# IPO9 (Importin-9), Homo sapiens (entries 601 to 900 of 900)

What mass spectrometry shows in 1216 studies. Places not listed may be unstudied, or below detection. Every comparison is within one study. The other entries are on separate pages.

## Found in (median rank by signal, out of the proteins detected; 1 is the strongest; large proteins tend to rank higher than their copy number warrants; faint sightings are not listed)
- skin	#1900 of 4200 (6 studies, 1000 to 2600)
- OCI cells	#1500 of 2600 (1 study)
- BeWo b30 cells	#1900 of 4000 (1 study)
- BT12 cells	#1500 of 2400 (1 study)
- liver metastasis	#2500 of 7000 (1 study)
- MUTZ-3 cells	#1900 of 4200 (1 study)
- vertebra	#2300 of 5700 (1 study)
- hippocampal graft (Homo sapiens with Mus musculus)	#2600 of 7600 (1 study)
- sonicate fluid	#1600 of 2700 (1 study)
- skin tumor	#2400 of 6500 (1 study)
- MOLT-16 cells	#1800 of 3400 (1 study)
- ovarian carcinoma	#2000 of 4400 (1 study)
- HPB-ALL cells	#1700 of 3200 (1 study)
- THP-1 cells (Homo sapiens with Mycobacterium marinum)	#1700 of 3100 (1 study)
- pelvis	#2300 of 5400 (1 study)
- carotid atherosclerotic plaque	#2000 of 4400 (1 study)
- acute myeloid leukemia cells	#2000 of 4300 (1 study)
- EGI-1 cells	#2300 of 5800 (1 study)
- brainstem organoids	#1700 of 3000 (1 study)
- leukemic stem/progenitor cells	#2700 of 7800 (1 study)
- aortic smooth muscle cells	#2300 of 5300 (1 study)
- sperm	#2200 of 5000 (4 studies, 900 to 3200)
- pancreatic islets	#2100 of 4700 (3 studies)
- blood neutrophils	#2000 of 4000 (7 studies, 280 to 2700)
- PeTa cells	#1900 of 3700 (1 study)
- astrocytes (Homo sapiens with Severe acute respiratory syndrome coronavirus 2)	#2300 of 5600 (1 study)
- MKN45 cells	#1500 of 2400 (1 study)
- bronchial epithelial cells	#2100 of 4600 (2 studies, 1900 to 2400)
- myotubes	#1800 of 3500 (2 studies, 1200 to 2500)
- valve interstitial cells	#2700 of 7600 (1 study)
- hepatocyte spheroids	#1800 of 3200 (3 studies, 950 to 2200)
- heart	#1700 of 2800 (1 study)
- hepatocytes	#2100 of 4300 (6 studies, 1400 to 2500)
- peripheral blood mononuclear cells	#2500 of 6300 (3 studies, 1700 to 3200)
- SF188 cells	#1700 of 2800 (1 study)
- AML blasts	#2400 of 5800 (2 studies, 2100 to 2700)
- monocytes (Homo sapiens with Zika virus)	#1700 of 2800 (1 study)
- mature monocyte-derived dendritic cells (Homo sapiens with human herpesvirus 2)	#2000 of 3800 (1 study)
- skin organoid epidermis	#2700 of 7100 (1 study)
- mature monocyte-derived dendritic cells (Homo sapiens with human herpesvirus 1)	#2000 of 3800 (1 study)
- neutrophils	#2100 of 4100 (2 studies, 1600 to 2600)
- rectal cancer	#2100 of 4000 (1 study)
- jejunal enterocytes	#2600 of 6200 (1 study)
- monocyte-derived mature dendritic cells	#2000 of 3900 (1 study)
- bronchial epithelial cells (Homo sapiens with Severe acute respiratory syndrome coronavirus 2)	#2400 of 5400 (1 study)
- monocyte-derived mature dendritic cells (Homo sapiens with Human alphaherpesvirus 1)	#2000 of 3900 (1 study)
- pancreas	#2400 of 5400 (4 studies, 1600 to 2800)
- VL-17A cells	#2600 of 6100 (1 study)
- astrocytes (Homo sapiens with Human immunodeficiency virus 1 with Severe acute respiratory syndrome coronavirus 2)	#2500 of 5600 (1 study)
- head and neck squamous cell carcinoma tumor	#3200 of 9200 (1 study)
- PC-3 and PC-3M cells	#1700 of 2600 (1 study)
- myoblasts (Homo sapiens with Zika virus)	#1900 of 3300 (1 study)
- naive T cells	#2500 of 5400 (1 study)
- hTERT-BJ-5ta fibroblasts	#1600 of 2300 (1 study)
- cardiac microtissue	#1900 of 3300 (1 study)
- colorectal tumor	#2100 of 4000 (5 studies, 1600 to 4000)
- ABC-1 cells	#2000 of 3300 (1 study)
- brown adipocytes	#1900 of 3100 (1 study)
- 3D bone model	#2000 of 3300 (1 study)
- exocrine pancreas	#2600 of 5800 (2 studies, 2300 to 2900)
- bronchial epithelial cells (Homo sapiens with Severe acute respiratory syndrome-related coronavirus)	#2500 of 5400 (1 study)
- KARPAS-45 cells	#2000 of 3400 (1 study)
- EBC-1 cells	#2900 of 7100 (1 study)
- left ventricle myocardium	#1800 of 2700 (1 study)
- temporal cortex	#2400 of 4800 (2 studies)
- BT40 cells	#2400 of 4600 (1 study)
- anterior lens capsule	#2600 of 5500 (1 study)
- Purkinje cells	#2000 of 3400 (1 study)
- esophagus	#2400 of 4600 (4 studies, 1200 to 3200)
- low-grade serous ovarian carcinoma cell lines	#2600 of 5500 (1 study)
- CD4+CCR6+ T cells	#2500 of 5000 (1 study)
- MD55A3 cells	#3100 of 7700 (1 study)
- monocytes	#1900 of 3000 (1 study)
- thymus	#2000 of 3100 (1 study)
- heart left ventricle	#2900 of 6800 (2 studies, 1800 to 4000)
- peripheral blood AML blasts	#2600 of 5500 (1 study)
- HSC-6 cells	#2000 of 3200 (1 study)
- frontal cortex	#2500 of 5100 (2 studies, 1800 to 3300)
- astrocytes	#2300 of 4000 (3 studies, 1600 to 2500)
- OV81.2 cells	#3100 of 7200 (1 study)
- prostate cancer organoids	#3100 of 7100 (1 study)
- CD8+ T cells	#2000 of 2900 (1 study)
- myocardium	#1900 of 2800 (1 study)
- HFF-1 cells (Homo sapiens with Monkeypox virus)	#2000 of 3000 (1 study)
- coronary artery smooth muscle cells	#2300 of 3800 (1 study)
- epithelial cells	#2000 of 2900 (1 study)
- HFF cells infected with parasites (Toxoplasma gondii with Homo sapiens)	#2400 of 4000 (1 study)
- memory T cells	#2800 of 5500 (1 study)
- OE19 cells	#2100 of 3200 (1 study)
- OMM2.5 cells	#2200 of 3400 (1 study)
- skin-derived mast cells	#2400 of 4100 (1 study)
- premotor cortex	#2300 of 3700 (1 study)
- urinary bladder	#2600 of 4600 (1 study)
- B cells	#2700 of 4900 (2 studies, 1800 to 3500)
- 451Lu cells	#2500 of 4000 (1 study)
- skeletal muscle fibers	#2200 of 3200 (1 study)
- fibroblasts (Homo sapiens with Human betaherpesvirus 5)	#3300 of 6900 (1 study)
- nasal epithelium ALI culture (Homo sapiens with Severe acute respiratory syndrome coronavirus 2)	#2600 of 4300 (1 study)
- AC16 cells (Homo sapiens with Severe acute respiratory syndrome coronavirus 2)	#2700 of 4400 (1 study)
- intermediate monocytes	#2600 of 4100 (1 study)
- nasal epithelium ALI culture	#2700 of 4300 (1 study)
- KM12 cells	#3000 of 5500 (2 studies, 2300 to 3800)
- soleus muscle	#3100 of 5800 (1 study)
- HK-2 cells (Homo sapiens with Severe acute respiratory syndrome coronavirus 2)	#2700 of 4300 (1 study)
- primary hepatocytes	#3100 of 5400 (2 studies, 3000 to 3200)
- craniopharyngioma	#3000 of 5300 (1 study)
- liver spheroids	#3200 of 5900 (1 study)
- colorectal adenoma	#3000 of 5200 (2 studies, 2600 to 3500)
- SK-N-SH cells (Homo sapiens with Severe acute respiratory syndrome coronavirus 2)	#2900 of 4600 (1 study)
- skeletal muscle	#3000 of 4900 (2 studies, 2700 to 3200)
- choroid plexus organoids	#3500 of 6300 (1 study)
- occipital artery	#2900 of 4200 (1 study)
- dentate gyrus	#3100 of 4900 (1 study)
- thoracic aorta	#3700 of 6800 (1 study)
- kidney	#3800 of 6400 (1 study)

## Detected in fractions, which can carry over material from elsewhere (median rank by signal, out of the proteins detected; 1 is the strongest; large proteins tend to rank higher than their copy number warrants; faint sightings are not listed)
- SHEP21N cells, membranes	#91 of 3200 (1 study)
- fetal cortex cerebroids, insoluble extracellular matrix fraction	#230 of 2500 (1 study)
- glioblastoma cells, culture medium	#230 of 2300 (1 study)
- RT4 cells, amyloid fraction	#190 of 1300 (1 study)
- Huh7 cells, cytoplasm	#420 of 5700 (1 study)
- Huh7 cells, culture medium	#220 of 1400 (1 study)
- H522 cells, culture medium	#210 of 1300 (1 study)
- MCF-7 cells, extracellular vesicles	#280 of 2000 (1 study)
- MDA-MB-231 cells, sheddome supernatant	#300 of 2100 (1 study)
- DiFi cells, extracellular nanoparticles	#250 of 1300 (1 study)
- plasma cells, cell surface	#450 of 3500 (1 study)
- HEK293T cells, FUS droplets	#370 of 2400 (1 study)
- PANC-1 cells, cell surface	#320 of 1400 (1 study)
- NB-EBC1 cells, plasma membrane	#620 of 5000 (1 study)
- MM.1S cells, cell surface	#480 of 2900 (1 study)
- HEK293 cells, cytosol	#420 of 2200 (2 studies, 170 to 670)
- foreskin fibroblasts, cytoplasm	#700 of 5900 (1 study)
- PANC-1 cells, culture medium	#500 of 2800 (1 study)
- fibroblasts, cytosol	#740 of 6100 (1 study)
- HCT116 cells, membranes	#580 of 3800 (1 study)
- red blood cells, membranes	#320 of 1100 (1 study)
- fibroblasts, cytosol (Homo sapiens with Murine respirovirus)	#750 of 5900 (1 study)
- HEK293F cells, cytoplasm	#740 of 5700 (1 study)
- fetal cortex cerebroids, cellular CHAPS-soluble fraction	#540 of 2700 (1 study)
- IMR-90 cells, soluble fraction	#880 of 7100 (1 study)
- JEG-3 cells, extracellular vesicles (Homo sapiens with Zika virus)	#430 of 1600 (1 study)
- MDA-MB-468 cells, culture medium	#550 of 2400 (1 study)
- iPSC-derived astrocytes, culture medium	#630 of 3100 (1 study)
- K562 cells, NP-40-soluble fraction	#830 of 5400 (1 study)
- pancreatic cancer cell lines, culture medium	#630 of 2900 (2 studies, 440 to 810)
- metastatic melanoma tissue, extracellular vesicles	#910 of 6000 (1 study)
- rhabdomyosarcoma cells, membranes	#840 of 4500 (1 study)
- iPSC-derived cortical neurons, insoluble fraction	#730 of 3200 (1 study)
- BEAS-2B cells, cytoplasm	#800 of 3800 (1 study)
- SK-N-BE(2)-C cells, plasma membrane	#910 of 4900 (1 study)
- iPSC-derived astrocytes, extracellular vesicles	#680 of 2700 (1 study)
- T128 cells, cell surface	#680 of 2800 (1 study)
- HEK293T cells, microsomes	#1000 of 6400 (1 study)
- naive pluripotent stem cells, chromatin	#980 of 5600 (1 study)
- lung cancer cell lines, culture medium	#840 of 4100 (1 study)
- HEK293F cells, cytosol	#710 of 2900 (1 study)
- MIA PaCa-2 cells, culture medium	#690 of 2600 (2 studies, 640 to 740)
- virions (Human betaherpesvirus 5 with Homo sapiens)	#710 of 2800 (1 study)
- Jurkat cells, extracellular vesicles	#940 of 4600 (1 study)
- ARH-77 cells, cell surface	#710 of 2500 (1 study)
- cancer-associated fibroblasts, culture medium	#910 of 4100 (1 study)
- PC-3 cells, extracellular vesicles	#860 of 3600 (1 study)
- MDA-MB-231 cells, culture medium	#770 of 2800 (2 studies, 760 to 790)
- SH-SY5Y cells, plasma membrane	#980 of 4600 (1 study)
- MDA-MB-231 cells, nucleus	#990 of 4600 (1 study)
- colorectal cancer cell lines, culture medium	#930 of 4100 (1 study)
- HEK293 cells, soluble fraction	#960 of 4300 (1 study)
- MDA-MB-231 cells, cytosol	#960 of 4200 (1 study)
- SU-DHL-5 cells, chromatin	#870 of 3400 (1 study)
- IMR-90 cells, insoluble fraction	#1300 of 7300 (1 study)
- neuroblastoma xenograft, plasma membrane	#1000 of 4400 (1 study)
- NGP cells, plasma membrane	#1100 of 5500 (1 study)
- fetal cortex cerebroids, soluble ECM fraction	#820 of 2800 (1 study)
- LS1034 cells, culture medium	#1200 of 5700 (1 study)
- L363 cells, cell surface	#850 of 3000 (1 study)
- LNCaP cells, extracellular vesicles	#970 of 3800 (1 study)
- HBEC34-KT cells, culture medium	#1100 of 5000 (1 study)
- angular gyrus, Sarkosyl-soluble fraction	#1000 of 4000 (1 study)
- AMO-1 cells, cell surface	#940 of 3400 (1 study)
- PNT2 cells, membranes	#900 of 3000 (1 study)
- pancreatic cancer cell lines, cell surface	#990 of 3600 (1 study)
- RPMI 8226 cells, cell surface	#1000 of 3400 (1 study)
- IMR-5 cells, plasma membrane	#1200 of 4500 (1 study)
- brain white matter, myelin	#1200 of 4600 (1 study)
- SK-N-AS cells, plasma membrane	#1200 of 4400 (1 study)
- cerebral cortex, synaptoneurosomes	#1400 of 5400 (1 study)
- cerebral cortex, microvessels	#1600 of 6100 (1 study)
- fibroblasts, organelles (Homo sapiens with Murine respirovirus)	#1700 of 6700 (1 study)
- fibroblasts, organelles	#1900 of 6700 (1 study)
- engineered vascular tissue, soluble extract	#2300 of 8100 (1 study)

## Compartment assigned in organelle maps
- cytosol	U2OS cells, NCI-H727 cells, Flp-In 293 cells, HFFF2 cells, HEK293 cells, SGBS preadipocytes, iNeurons, iPSC-CMs, CFBE41o- cells, A549 cells
- cytoplasm	MRC-5 cells, fibroblasts, HCT116 cells

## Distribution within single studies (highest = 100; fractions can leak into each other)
- liver sinusoidal endothelial cells 100, hepatic stellate cells 27, hepatocytes 20, Kupffer cells 7
- KOPN-8 cells cell surface 100, EBV B lymphoblastoid cells cell surface 56, BEL-1 cells cell surface 49, BV-173 cells cell surface 43, down to SEM cells cell surface 23
- OCI-AML2 cells 100, MM6 cells 91, KG-1 cells 80, OCI-AML3 cells 75, down to HL-60 cells 29
- TT cells 100, COR-L24 cells 84, KYSE-270 cells 38, SU.86.86 cells 26
- embryonic stem cells 100, foreskin fibroblasts 50, 2102Ep cells 40
- HFE cells 100, MKN cells 78, NUGC cells 50
- fractions of trophectoderm stem cells: whole 100, extracellular vesicles 72, nanovesicles 28
- SK-N-AS cells 100, CAL-33 cells 50, HEK293T cells 44, Jurkat cells 33
- Hep3B cells 100, PH5CH hepatocytes 74, HLF cells 65, SNU-387 cells 50, down to HuH-1 cells 22
- SK-MEL-147 cells 100, NCI-H2030 cells 43, A431 cells 41, SK-MEL-2 cells 41, down to Jurkat cells 29
- AsPC-1 cells 100, HPAC cells 95, Panc 10.05 cells 76, SW1990 cells 74, down to MIA PaCa-2 cells 47
- Hep3B cells 100, PH5CH-LTm cells 92, PH5CM-LTb1 cells 83, PH5CH cells 74, down to HuH-1 cells 22
- KURAMOCHI cells 100, A2780 cells 89, JHOC-5 cells 66, IGROV1 cells 63, down to CaOV3 cells 35
- fractions of neural stem cells: cytosol 100, whole 74, nucleus 20
- fractions of HEK293T cells: whole 100, microsomes 71, SEC61b-positive ER membrane vesicles 54
- fractions of MDA-MB-231 cells: blebbisomes 100, motile vesicles 84, large extracellular vesicles 77, small extracellular vesicles 48

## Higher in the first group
- EBV infection (4 days) vs uninfected [primary B cells isolated from human peripheral blood and cultured]: 1.6-fold (n=3)
- EBV infection (7 days) vs uninfected [primary B cells isolated from human peripheral blood and cultured]: 1.7-fold (n=3)
- EBV infection (14 days) vs uninfected [primary B cells isolated from human peripheral blood and cultured]: 1.8-fold (n=3)
- EBV infection (28 days) vs uninfected [primary B cells isolated from human peripheral blood and cultured]: 1.8-fold (n=3)
- SARS-CoV-2 infection (24 h) vs mock [human Calu-3 cells]: 1.6-fold (n=3)
- 96 h after BCR stimulation vs before stimulation [primary chronic lymphocytic leukemia B cells from peripheral blood of patients, cultured ex vivo]: 2.8-fold (n=6)
- primary colorectal cancer tumour vs normal colon tissue [formalin-fixed paraffin-embedded tissue from colorectal cancer patients]: 1.6-fold (n=16)
- MG132 vs DMSO in cysteine-free medium [human HEK293T cells]: 1.9-fold (n=4)
- HNF4A DNA-binding domain deletion vs wild type, at day 16 [immature hepatocytes (day 16 of differentiation) derived from human embryonic stem cells]: 2.3-fold (n=4)
- serum-free substitute vs fetal bovine serum at seeding, 1 week culture [3D spheroids of primary human hepatocytes]: 1.6-fold (n=4)
- day 2 vs day 0 of neuronal differentiation [H9 human embryonic stem cells differentiating into induced neurons by NGN2 induction]: 1.5-fold (n=2)
- day 6 vs day 0 of neuronal differentiation [H9 human embryonic stem cells differentiating into induced neurons by NGN2 induction]: 1.4-fold (n=2)
- 9 days of differentiation vs undifferentiated iPSCs [human iPSC-derived NGN2-induced glial-free excitatory neurons (igNeurons) differentiated from iPSCs]: 1.8-fold (n=3)
- day 40 neurons vs undifferentiated iPSCs [human iPSC-derived NGN2-induced glial-free excitatory neurons (igNeurons) differentiated from iPSCs]: 1.5-fold (n=3)
- imatinib-resistant ImR vs parental K562, both drug-free [human K562 chronic myeloid leukemia cells and their imatinib-resistant derivative ImR]: 1.3-fold (n=4)
- day 34 vs day 22 of differentiation [kidney organoids differentiated from human induced pluripotent stem cells]: 1.6-fold (n=3)
- hepatocellular carcinoma tumor vs adjacent non-tumor tissue [liver tissue from patients with hepatocellular carcinoma]: 2.8-fold (n=124)
- day 15 of differentiation vs day 0, wild type [human LUHMES cells differentiated towards neurons in culture]: 1.6-fold (n=3)
- classical Hodgkin lymphoma cells vs small lymphocytic lymphoma cells [laser-microdissected cells from FFPE lymph node tissue of a patient with composite lymphoma]: 3-fold (n=4, technical repeats)
- acinar cell carcinoma vs normal [formalin-fixed paraffin-embedded pancreas tissue from people]: 1.6-fold (n=9)
- pancreatoblastoma vs normal [formalin-fixed paraffin-embedded pancreas tissue from people]: 2.7-fold (n=9)
- pancreatic ductal adenocarcinoma vs normal [formalin-fixed paraffin-embedded pancreas tissue from people]: 1.8-fold (n=9)
- signet ring carcinoma cells vs non-cancerous epithelial cells [laser-microdissected cells from formalin-fixed prostate tissue of a patient with signet ring cell carcinoma]: 1.9-fold (n=3)
- STAU1 knockdown vs control [human RD embryonal rhabdomyosarcoma cells]: 1.7-fold (n=3)
- 4 days vs 0 min of differentiation [human pluripotent stem cells differentiating into cerebral organoids]: 1.3-fold (n=4)

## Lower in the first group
- BT-549 triple-negative breast cancer cells vs non-tumorigenic MCF-10A cells [human BT-549 breast cancer cells vs human MCF-10A breast epithelial cells]: 1.5-fold (n=9)
- STM METTL3 inhibitor vs DMSO [cultured human cells]: 1.3-fold (n=4)
- 60 days of differentiation vs undifferentiated stem cells [human neocortex-derived neuroepithelial stem cell cultures]: 2.5-fold (n=3)
- 90 days of differentiation vs undifferentiated stem cells [human neocortex-derived neuroepithelial stem cell cultures]: 2.3-fold (n=3)
- 120 days of differentiation vs undifferentiated stem cells [human neocortex-derived neuroepithelial stem cell cultures]: 1.9-fold (n=2)
- neoplastic parenchyma vs histologically healthy acinar parenchyma [microdissected parenchymal regions of pancreas from pancreatic ductal adenocarcinoma patients]: 2-fold (n=9)
- Alzheimer's disease (Braak 4-6) vs non-demented controls (Braak 0-3) [frontal cortex tissue homogenates from human donors]: 1.6-fold (n=30)
- cerebral amyloid angiopathy vs non-demented controls (Braak 0-3) [frontal cortex tissue homogenates from human donors]: 1.8-fold (n=5)
- formalin fixation vs fresh-frozen, 120 min heat incubation [human HEK293 cells]: 6.9-fold (n=4)
- day 12 of hepatogenic differentiation vs day 0 undifferentiated [human induced pluripotent stem cells undergoing hepatogenic differentiation]: 1.8-fold (n=4)
- day 12 of HC3X differentiation vs day 0 undifferentiated [human induced pluripotent stem cells undergoing hepatogenic differentiation]: 2.4-fold (n=4)
- day 20 of HC3X differentiation vs day 0 undifferentiated [human induced pluripotent stem cells undergoing hepatogenic differentiation]: 2.6-fold (n=4)
- ionizing radiation-induced senescence vs proliferating cells [human hTERT RPE-1 retinal pigment epithelial cells]: 1.8-fold (n=4)
- day 7 vs day 0 of differentiation [human imBMEP-A immortalized bone marrow erythroid progenitor cells]: 2.6-fold (n=8)
- induced hepatocytes vs iPSCs, both control [induced hepatocytes differentiated from human iPSCs in culture vs human induced pluripotent stem cells]: 2.7-fold (n=5)
- iPSC 201B7 vs parental dermal fibroblasts [human induced pluripotent stem cells 201B7 vs human dermal fibroblasts HDF1388 in culture]: 1.7-fold (n=3)
- day 4 of differentiation vs day 0 iPSCs [human Ff-I01 iPSCs differentiated into hepatocyte-like cells in 2D culture]: 1.6-fold (n=2)
- day 7 of differentiation vs day 0 iPSCs [human Ff-I01 iPSCs differentiated into hepatocyte-like cells in 2D culture]: 4.3-fold (n=3)
- day 9 of differentiation vs day 0 iPSCs [human Ff-I01 iPSCs differentiated into hepatocyte-like cells in 2D culture]: 3.6-fold (n=3)
- day 11 of differentiation vs day 0 iPSCs [human Ff-I01 iPSCs differentiated into hepatocyte-like cells in 2D culture]: 3.6-fold (n=3); this study has 3 more such comparisons
- erdafitinib-resistant vs parental [human JMSU1 bladder cancer cells]: 2.1-fold (n=3)
- differentiation day 3 (72 h) vs proliferating myoblasts (day -1) [immortalized human KM155C25 skeletal muscle satellite cells]: 1.3-fold (n=3)
- differentiation day 4 (96 h) vs proliferating myoblasts (day -1) [immortalized human KM155C25 skeletal muscle satellite cells]: 1.3-fold (n=3)
- aortic valve stenosis vs mitral valve regurgitation [left ventricular myocardial tissue of human adults]: 1.8-fold (n=17)
- LNCaP prostate cancer cells vs benign RWPE-1 cells, both in MEM [human LNCaP prostate cancer cells vs human RWPE-1 benign prostate epithelial cells]: 2.1-fold (n=3)
- M1 macrophages vs monocytes [monocyte-derived myeloid cells from healthy human blood donors vs monocytes from healthy human blood donors]: 1.9-fold (n=3)
- MDA-MB-231 triple-negative breast cancer cells vs non-tumorigenic MCF-10A cells [human MDA-MB-231 breast cancer cells vs human MCF-10A breast epithelial cells]: 1.7-fold (n=9)
- radioresistant vs parental (radiosensitive) [human MDA-MB-231 triple-negative breast cancer cells]: 1.5-fold (n=3)
- day 59 duct-like organoids vs day 13 pancreatic progenitors [pancreatic cells differentiated in vitro from human embryonic stem cell line HUES8]: 1.3-fold (n=3)
- 500 nM brequinar (7 days) vs DMSO [human PaTu-8902 pancreatic cancer cells]: 1.4-fold (n=3)
- PC3 prostate cancer cells vs benign RWPE-1 cells, both in MEM [human PC3 prostate cancer cells vs human RWPE-1 benign prostate epithelial cells]: 2.4-fold (n=3)
- JNJ-64619178 plus indisulam (96 h) vs DMSO [human PSN1 pancreatic cancer cells]: 1.5-fold (n=8)
- retinoic acid in 10% FBS for 6 days vs undifferentiated [human SH-SY5Y neuroblastoma cells]: 1.5-fold (n=3)
- retinoic acid then retinoic acid plus TPA in 10% FBS for 6 days vs undifferentiated [human SH-SY5Y neuroblastoma cells]: 1.5-fold (n=3)
- oxaliplatin vs untreated, both with OGT knockdown [human SW620 colorectal cancer cells]: 1.9-fold (n=3)
- PMA-differentiated M0 macrophages vs undifferentiated THP-1 monocytes [PMA-differentiated human THP-1 macrophages vs human THP-1 cells]: 1.9-fold (n=3)
- TA shRNA knockdown vs no knockdown, both with doxycycline for 9 days [human WaGa Merkel cell carcinoma cells]: 1.6-fold (n=3)
- TA shRNA knockdown vs wild type (10 days) [human WaGa Merkel cell carcinoma cells]: 1.6-fold (n=3)

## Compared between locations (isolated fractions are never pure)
- primary adipocytes vs stromal vascular fraction [Homo sapiens]: 1.7-fold lower (n=7)
- P1 subpopulation vs unfractionated bulk sEVs [Homo sapiens cardiac progenitor cells extracellular vesicles]: 1.8-fold lower (n=4)
- P1 vs P2 subpopulation [small extracellular vesicles from human cardiac progenitor cell cultures, SEC-separated]: 1.8-fold lower (n=4)
- nucleus vs cytosol, resting cells [Homo sapiens CD4+ T cells]: 5.1-fold lower (n=3)
- membrane/organelle fraction vs cytosol, resting cells [Homo sapiens CD4+ T cells]: 3.8-fold lower (n=3)
- nucleus vs cytoplasm in mock-infected cells [Homo sapiens cultured cells]: 3.2-fold lower (n=4)
- exomeres vs extracellular vesicle pellet, 2D culture [conditioned medium of human DiFi colorectal cancer cells]: 4.2-fold higher (n=3)
- supermeres vs extracellular vesicle pellet, 2D culture [conditioned medium of human DiFi colorectal cancer cells]: 3.5-fold higher (n=3)
- embryonic stem cells vs foreskin fibroblasts [Homo sapiens]: 2-fold higher (n=3)
- fibroblasts vs embryonic stem cells [Homo sapiens]: 2.4-fold lower (n=3)
- nuclear vs cytoplasmic fraction, mock-infected [Homo sapiens foreskin fibroblasts]: 6.1-fold lower (n=3)
- nuclear fraction vs cytoplasmic fraction [Homo sapiens HEK293F cells]: 2.6-fold lower (n=4)
- microsomes vs cell lysate [human HEK293T cells expressing cleavable epitope-tagged REEP5]: 1.5-fold lower (n=3)
- microsomes vs cell lysate [human HEK293T cells expressing cleavable epitope-tagged SEC61b]: 1.5-fold lower (n=3)
- HepG2 cells vs PH5CH hepatocytes [Homo sapiens]: 2.3-fold lower (n=3)
- HUVECs vs iPSCs [Homo sapiens]: 1.9-fold lower (n=3)
- KURAMOCHI vs OVSAHO cells [Homo sapiens]: 2.5-fold higher (n=6)
- KURAMOCHI vs NIHOVCAR3 cells [Homo sapiens]: 2.1-fold higher (n=6)
- KURAMOCHI vs CAOV3 cells [Homo sapiens]: 2.8-fold higher (n=6)
- liver sinusoidal endothelial cells vs hepatocytes [Homo sapiens]: 5-fold higher (n=3)
- MCF-7 vs HEK293 cells [Homo sapiens]: 2.4-fold lower (n=3)
- MoVes vs small EVs [extracellular vesicles from human MDA-MB-231 breast cancer cells]: 1.7-fold higher (n=3)
- nucleus vs whole cell input [human neural stem cells]: 3.4-fold lower (n=4)
- nucleus vs cytosol [human neural stem cells]: 4.6-fold lower (n=4)
- hSYN1::dTomato+ neurons vs SOX2::EGFP+ progenitors at day 40 [Homo sapiens]: 1.4-fold lower (n=3)

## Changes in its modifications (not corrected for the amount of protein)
- K773 acetylation (Q96P70): HDAC3 knockout with catalytically inactive HDAC3 vs wild type [human HAP1 cells]: 1.4-fold lower (n=3)
- K865 acetylation (Q96P70): HDAC3 knockout with catalytically inactive HDAC3 vs wild type [human HAP1 cells]: 1.4-fold lower (n=3)
- K876 acetylation (Q96P70): MS-275 (3 µM, 24 h) vs untreated [human HAP1 cells]: 1.5-fold higher (n=3)
- T897 phosphorylation (Q96P70): 10% serum (10 min) vs untreated [human DLD-1 cells]: 7.3-fold higher (n=4)